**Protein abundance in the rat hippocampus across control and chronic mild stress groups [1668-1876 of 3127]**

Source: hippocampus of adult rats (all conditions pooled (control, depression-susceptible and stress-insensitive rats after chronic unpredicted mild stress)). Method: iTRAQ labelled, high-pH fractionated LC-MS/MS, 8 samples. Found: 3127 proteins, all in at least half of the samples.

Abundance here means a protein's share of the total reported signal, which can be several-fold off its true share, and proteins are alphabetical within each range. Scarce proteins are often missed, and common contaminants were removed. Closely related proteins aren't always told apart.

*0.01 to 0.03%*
gene,accession,protein name
Aarsd1,Q5XI97,Alanyl-tRNA editing protein Aarsd1
Acat2,Q5XI22,"Acetyl-CoA acetyltransferase, cytosolic"
Acot13,D3ZA93,Acyl-CoA thioesterase 13
Adgrl2,O88923,Adhesion G protein-coupled receptor L2
Agfg1,Q4KLH5,Arf-GAP domain and FG repeat-containing protein 1
Agpat1,Q6MG85,1-acyl-sn-glycerol-3-phosphate acyltransferase
Aimp1,Q4G079,Aminoacyl tRNA synthetase complex-interacting multifunctional protein 1
Akap12,Q5QD51,A-kinase anchor protein 12
Aqp4,P47863,Aquaporin-4
Arfgap2,Q3MID3,ADP-ribosylation factor GTPase-activating protein 2
Arfgef1,D4A631,Brefeldin A-inhibited guanine nucleotide-exchange protein 1
Arhgap32,F1MAK3,Rho GTPase activating protein 32
Asap1,Q1AAU6,"Arf-GAP with SH3 domain, ANK repeat and PH domain-containing protein 1"
Atp5f1e,P29418,"ATP synthase F(1) complex subunit epsilon, mitochondrial"
Atp5mf,D3ZAF6,"ATP synthase F(0) complex subunit f, mitochondrial"
Bag5,Q5QJC9,BAG family molecular chaperone regulator 5
Bcas1,Q3ZB98,Breast carcinoma-amplified sequence 1 homolog
Blmh,P70645,Bleomycin hydrolase
Brsk1,B2DD29,Serine/threonine-protein kinase BRSK1
Btf3l4,D4A3I4,Transcription factor BTF3
Cacna2d3,Q8CFG5,Voltage-dependent calcium channel subunit alpha-2/delta-3
Camk1,Q63450,Calcium/calmodulin-dependent protein kinase type 1
Capza1,B2GUZ5,F-actin-capping protein subunit alpha-1
Carmil2,D3ZC15,Capping protein regulator and myosin 1 linker 2
Cbln2/Cbln1,P98087,Cerebellin-2
Ccdc6,D4AEK9,Coiled-coil domain containing 6
Cdk5,Q03114,Cyclin-dependent kinase 5
Cds2,Q91XU8,Phosphatidate cytidylyltransferase 2
Chl1,M0RC17,Neural cell adhesion molecule L1-like protein
Chmp3,Q8CGS4,Charged multivesicular body protein 3
Cnksr2,Q9Z1T4,Connector enhancer of kinase suppressor of ras 2
Cnn3,P37397,Calponin-3
Cntnap4,F1M3J7,Contactin associated protein family member 4
Coa3,D3Z9I1,Cytochrome c oxidase assembly factor 3
Coro1b,O89046,Coronin-1B
Coro7,O35828,Coronin-7
Cox7c,P80432,"Cytochrome c oxidase subunit 7C, mitochondrial"
Crtac1,A0A096MJM0,Cartilage acidic protein 1
Csnk1g3/Csnk1g1/Csnk1g2,Q62763,Casein kinase I isoform gamma-3
D3ZFB1,D3ZFB1,
Dctn5,G3V8C0,Dynactin subunit 5
Decr1,Q64591,"2,4-dienoyl-CoA reductase [(3E)-enoyl-CoA-producing], mitochondrial"
Denr,D3ZU54,Density-regulated protein
Dgkq,D3ZEY4,Diacylglycerol kinase theta
Dhrs7b,Q5RJY4,Dehydrogenase/reductase SDR family member 7B
Dmd,P11530,Dystrophin
Dnaja3,G3V6I5,DnaJ heat shock protein family (Hsp40) member A3
Dnajb4,Q5XIP0,DnaJ heat shock protein family (Hsp40) member B4
Dpy30,Q8K3E7,Protein dpy-30 homolog
Dtd1,B0K014,D-tyrosyl-tRNA(Tyr) deacylase
Eftud2,F1LM66,116 kDa U5 small nuclear ribonucleoprotein component
Eif3e,Q641X8,Eukaryotic translation initiation factor 3 subunit E
Eif4g2,F1LN59,
Emc2,B0BNG0,ER membrane protein complex subunit 2
Emc8,Q5FVL2,ER membrane protein complex subunit 8
Epdr1,Q5XII0,Mammalian ependymin-related protein 1
Epm2aip1,F1M471,EPM2A interacting protein 1
Epn2,Q9Z1Z3,Epsin-2
Ermp1,Q6UPR8,Endoplasmic reticulum metallopeptidase 1
Ero1a,Q8R4A1,ERO1-like protein alpha
Esd,B0BNE5,S-formylglutathione hydrolase
Esyt2,D3ZJ32,Extended synaptotagmin-2
Exoc2,O54921,Exocyst complex component 2
Exoc5,P97878,Exocyst complex component 5
Fam98b,D4AE02,"Family with sequence similarity 98, member B"
Fermt2,Q5XI19,Fermitin family homolog 2 (Drosophila)
Fkbp3,G3V6L9,Peptidyl-prolyl cis-trans isomerase
Flna,C0JPT7,
Fn3k,D3ZZU8,protein-ribulosamine 3-kinase
Fsip2,A0A096MJX4,Fibrous sheath-interacting protein 2
Gamt,P10868,Guanidinoacetate N-methyltransferase
Gclm,P48508,Glutamate--cysteine ligase regulatory subunit
Gpc4,Q642B0,Glypican 4
Grm2,P31421,Metabotropic glutamate receptor 2
Gstz1,P57113,Maleylacetoacetate isomerase
Hdlbp,Q9Z1A6,Vigilin
Hint1,P62959,Adenosine 5'-monophosphoramidase HINT1
Iah1,Q711G3,Isoamyl acetate-hydrolyzing esterase 1 homolog
Isca2,D4A4L5,Iron-sulfur cluster assembly 2
Kbtbd11,D4A5J1,Kelch repeat and BTB domain containing 11
Kcna6,P17659,Potassium voltage-gated channel subfamily A member 6
Kctd8,A6Y7S3,Potassium channel tetramerization domain containing 8
Kifap3,D3ZWA5,Kinesin-associated protein 3
Lamp1,P14562,Lysosome-associated membrane glycoprotein 1
Lamtor2,D4A465,
Lgals1,P11762,Galectin-1
Lmnb2,D3ZLC1,Lamin B2
Lrrc8a,Q4V8I7,Volume-regulated anion channel subunit LRRC8A
Mboat7,G3V7N6,Leukocyte receptor cluster member 4
Msn,O35763,Moesin
Mtcl3,D4A0A1,MTCL family member 3
Myadm,Q6VBQ5,Myeloid-associated differentiation marker
Nap1l5,Q5PPG6,Nucleosome assembly protein 1-like 5
Nectin1,F1LNP8,Nectin-1
Pafah1b2,O35264,Platelet-activating factor acetylhydrolase IB subunit alpha2
Pcbp4,D3ZCS3,
Pfdn1,D3ZX38,Prefoldin subunit 1
Phpt1,D3ZP47,
Pitrm1,D3ZUF9,Pitrilysin metalloproteinase 1
Ppm1f,Q9WVR7,Protein phosphatase 1F
Prxl2b,D3ZVR7,Prostamide/prostaglandin F synthase
Psd2,D4ACB6,Pleckstrin and Sec7 domain containing 2
Psmb5,P28075,Proteasome subunit beta type-5
Psmd7,D4AEH3,"Proteasome 26S subunit, non-ATPase 7"
Ptges2,D4AE56,Prostaglandin E synthase 2
Ptk2,O35346,Focal adhesion kinase 1
Ptp4a1/Ptp4a2,Q78EG7,Protein tyrosine phosphatase type IVA 1
Ptprn2,Q63475,Receptor-type tyrosine-protein phosphatase N2
Q5U2Q3,Q5U2Q3,Ester hydrolase C11orf54 homolog
Rab21,Q6AXT5,Ras-related protein Rab-21
Rad23a,Q5XFX7,UV excision repair protein RAD23
Ralgapa1,O55007,Ral GTPase-activating protein subunit alpha-1
Rap1gap2,A0A0G2K0S7,RAP1 GTPase activating protein 2
Rmdn3,Q66H15,Regulator of microtubule dynamics protein 3
Rpl18a,P62718,Large ribosomal subunit protein eL20
Rps17,P04644,Small ribosomal subunit protein eS17
Rps20,P60868,Small ribosomal subunit protein uS10
Rps24,P62850,Small ribosomal subunit protein eS24
Rps6ka2,F1M7N7,Ribosomal protein S6 kinase
Rtca,Q68FS8,RNA 3'-terminal phosphate cyclase
Serpinb6,Q6P9U0,
Sf3b2,D3ZMS1,"Splicing factor 3b, subunit 2"
Shtn1,A0MZ67,Shootin-1
Slc15a2,Q63424,Solute carrier family 15 member 2
Slc25a13,F1LZW6,"Electrogenic aspartate/glutamate antiporter SLC25A13, mitochondrial"
Slc25a24,B1WC67,Mitochondrial adenyl nucleotide antiporter SLC25A24
Slc6a9,P28572,Sodium- and chloride-dependent glycine transporter 1
Slk,O08815,STE20-like serine/threonine-protein kinase
Snrpepl2,D4A8M5,Small nuclear ribonucleoprotein E
Snu13,P55770,NHP2-like protein 1
Srgap2,D4A208,SLIT-ROBO Rho GTPase-activating protein 2
Stxbp5l,D3ZU84,Syntaxin binding protein 5L
Surf4,Q7TP91,Surfeit locus protein 1
Syn3,O70441,Synapsin-3
Syngr3,D4ABK1,Synaptogyrin 3
Tenm4,F1LZ38,Teneurin transmembrane protein 4
Timm10,P62074,Mitochondrial import inner membrane translocase subunit Tim10
Tmod1,P70567,Tropomodulin-1
Tnc,A0A0G2K1L0,Tenascin
Tnks1bp1,D3ZF26,Tankyrase 1 binding protein 1
Tprg1l,A8WCF8,Tumor protein p63-regulated gene 1-like protein
Tuba8,Q6AY56,Tubulin alpha-8 chain
U2af2,F2Z3T9,Splicing factor U2AF subunit
Uba6,D4A8H3,Ubiquitin-like modifier-activating enzyme 6
Ube2i,P63281,SUMO-conjugating enzyme UBC9
Ubfd1,Q3MIF1,Ubiquitin domain-containing protein UBFD1
Vars1,Q04462,Valine--tRNA ligase
Vps28,B5DEN9,Vacuolar protein sorting-associated protein 28 homolog
Vti1b,P58200,Vesicle transport through interaction with t-SNAREs homolog 1B
Vwa8,D3ZIN5,
Wasf3,M0R7F3,Wiskott-Aldrich syndrome protein family member
Wdr47,G3V9M3,WD repeat domain 47
Wipf3,Q9Z0G8,WAS/WASL-interacting protein family member 3
Wipi2,Q6AY57,WD repeat domain phosphoinositide-interacting protein 2
Znrd2,D3ZG88,Zinc ribbon domain containing 2
Zyx,D4A7U1,Zyxin

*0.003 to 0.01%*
gene,accession,name
Akt1,P47196,RAC-alpha serine/threonine-protein kinase
Arl6ip5,Q9ES40,PRA1 family protein 3
Brsk2,D3ZML2,Serine/threonine-protein kinase BRSK2
Cacna1b,Q02294,Voltage-dependent N-type calcium channel subunit alpha-1B
Cbs,P32232,Cystathionine beta-synthase
Ccar2,F1LM55,Cell cycle and apoptosis regulator 2
Cd151,Q9QZA6,CD151 antigen
Clec16a,A0A0G2KA14,C-type lectin domain containing 16A
Clec2l,Q0ZCA7,C-type lectin domain family 2 member L
Crat,Q704S8,Carnitine O-acetyltransferase
Creld1,Q4V7F2,Protein disulfide isomerase Creld1
Crip2,P36201,Cysteine-rich protein 2
Cuta,Q6MGD0,Protein CutA
Cygb,Q921A4,Cytoglobin
Elfn2,D3ZH36,Extracellular leucine-rich repeat and fibronectin type III domain containing 2
Exoc3,Q62825,Exocyst complex component 3
Fam81a,D4A7T8,Protein FAM81A
Fsd1,B1H2A2,Fibronectin type III and SPRY domain-containing protein 1
Gmppb,D4A746,
Golga3,D3ZLD5,Golgin A3
Grk2,F1LMA4,G protein-coupled receptor kinase
Hap1,P54256,Huntingtin-associated protein 1
Hdac6,A0A0G2QC41,Protein deacetylase HDAC6
Hip1,G3V8Y8,Huntingtin interacting protein 1
Hmgcl,P97519,"Hydroxymethylglutaryl-CoA lyase, mitochondrial"
Lin7c,Q792I0,Protein lin-7 homolog C
Mob2,D3ZLX3,MOB kinase activator 2
Mtx2,Q5U1Z9,Metaxin 2
Ndufb3l1,M0RA24,NADH dehydrogenase [ubiquinone] 1 beta subcomplex subunit 3
Nmral1,P86172,NmrA-like family domain-containing protein 1
Nop56,Q4KLK7,Nucleolar protein 56
Pcbd1,P61459,Pterin-4-alpha-carbinolamine dehydratase
Prmt5,D4A0E8,Protein arginine N-methyltransferase 5
Psmd14,Q4V8E2,
Rab15,P35289,Ras-related protein Rab-15
Rasgrf1,P28818,Ras-specific guanine nucleotide-releasing factor 1
Rimbp2,Q9JIR1,RIMS-binding protein 2
Rpl5,P09895,Large ribosomal subunit protein uL18
Setd3,G3V6U9,Actin-histidine N-methyltransferase
Sf3b3,E9PT66,Splicing factor 3B subunit 3
Slc25a27,Q6R5J6,Mitochondrial uncoupling protein 4
Slc7a11,D4ADU2,
Snrpb2,B5DEQ4,Small nuclear ribonucleoprotein polypeptide B2
Snta1,B5DFL0,Alpha-1-syntrophin
Snx3,Q5U211,Sorting nexin-3
Svop,Q9Z2I7,Synaptic vesicle 2-related protein
Tars2,Q68FW7,"Threonine--tRNA ligase, mitochondrial"
Tbcd,F1M1D5,Tubulin-specific chaperone D
Trappc11,D3ZHI8,Trafficking protein particle complex subunit 11
Tsc22d1,P62501,TSC22 domain family protein 1
Ubxn6,M0RAE4,UBX domain-containing protein 6
Vwa5al1,D4A1U8,von Willebrand factor A domain-containing protein 5A
Wdr77,Q4QR85,Methylosome protein WDR77